## Compounds identified in brewed black tea (Camellia sinensis)

Black tea is made from Camellia sinensis leaves that are rolled and fully oxidized, which converts much of the leaf's catechins into larger polyphenols such as theaflavins and thearubigins. Commercial black teas were steeped in hot water for times ranging from 30 seconds to 4 hours, and the beverage was extracted with ethanol and analysed by reversed-phase liquid chromatography with tandem mass spectrometry in positive ion mode. Compounds were named by matching fragment spectra to reference libraries, and brands and brewing times are pooled here.

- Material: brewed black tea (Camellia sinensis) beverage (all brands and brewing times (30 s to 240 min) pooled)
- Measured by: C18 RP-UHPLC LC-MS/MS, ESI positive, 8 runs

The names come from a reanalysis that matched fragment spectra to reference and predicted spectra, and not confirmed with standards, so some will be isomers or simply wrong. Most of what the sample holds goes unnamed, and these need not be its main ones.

| Name | Runs seen in |
| --- | --- |
| Tryptophan | 7/8 |
| Theobromine | 6/8 |
| Afzelechin | 5/8 |
| Epigallocatechin | 5/8 |
| Phenylalanine | 4/8 |
| Tyrosine | 3/8 |

The matches include the methylxanthine theobromine, the flavan-3-ols epigallocatechin and afzelechin, and the free aromatic amino acids tryptophan, phenylalanine and tyrosine, all expected in a tea infusion. Flavan-3-ol isomers such as afzelechin and epiafzelechin are hard to tell apart from spectra alone.